hnrnpc heterogeneous nuclear ribonucleoproteins C1/C2 isoform X2 in Xenopus tropicalis [A0A8J0SJY3]

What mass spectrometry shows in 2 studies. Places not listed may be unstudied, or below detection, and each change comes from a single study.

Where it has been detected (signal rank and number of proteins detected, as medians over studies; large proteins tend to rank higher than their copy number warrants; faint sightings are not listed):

* toe tip with claw — rank 590 of 2100 (1 study)
* toe tip — rank 780 of 2300 (1 study)
* back skin — rank 770 of 2100 (1 study)
* embryo — rank 830 of 1900 (1 study)